## NCU09841 (Phosphotyrosine protein phosphatase) in Neurospora crassa

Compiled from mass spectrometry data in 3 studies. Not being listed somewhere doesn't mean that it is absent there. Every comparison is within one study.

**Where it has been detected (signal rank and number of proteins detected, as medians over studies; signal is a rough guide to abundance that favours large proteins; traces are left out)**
mycelium: no. 1500 of 3600 (1 study)
cultured cells: no. 1400 of 3200 (2 studies, 1100 to 1800)
conidia: no. 2400 of 3600 (1 study)